**Effect of the sgo1-2E motif mutation on proteins co-purifying with FLAG-tagged Sgo1 from mitotically arrested Saccharomyces cerevisiae**

Sgo1 is the pericentromeric adaptor that brings condensin to the chromatin around yeast centromeres. It does this through a short C-terminal motif, CR1, that binds a conserved pocket on the condensin subunit Ycg1. In the sgo1-2E strain, two conserved CR1 residues are replaced by glutamate at the endogenous locus. FLAG-tagged Sgo1 was pulled down from mutant and wild-type cells arrested in mitosis with the microtubule poison benomyl.

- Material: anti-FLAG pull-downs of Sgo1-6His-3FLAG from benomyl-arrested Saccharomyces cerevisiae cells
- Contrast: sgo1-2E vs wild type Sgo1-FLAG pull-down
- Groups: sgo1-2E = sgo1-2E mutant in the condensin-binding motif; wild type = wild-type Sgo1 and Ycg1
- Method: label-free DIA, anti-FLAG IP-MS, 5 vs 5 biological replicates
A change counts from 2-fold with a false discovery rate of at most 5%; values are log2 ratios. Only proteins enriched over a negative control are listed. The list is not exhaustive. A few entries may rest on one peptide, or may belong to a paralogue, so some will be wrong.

Of 3319 proteins tested, none was higher and 5 lower in “sgo1-2E” than in “wild type”.

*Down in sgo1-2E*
- Condensin complex subunit 2 (BRN1) [-3.1, 5/5 agree]
- Structural maintenance of chromosomes protein 4 (SMC4) [-3.0, 5/5 agree]
- Condensin complex subunit 3 (YCG1) [-2.9, 5/5 agree]
- Structural maintenance of chromosomes protein 2 (SMC2) [-2.8, 5/5 agree]
- Condensin complex subunit 1 (YCS4) [-2.8, 5/5 agree]

The proteins reduced in the mutant pull-down include the five condensin subunits, each down by roughly seven- to eight-and-a-half-fold. This fits the view that the glutamate substitutions in the CR1 motif disrupt the Sgo1–condensin interface.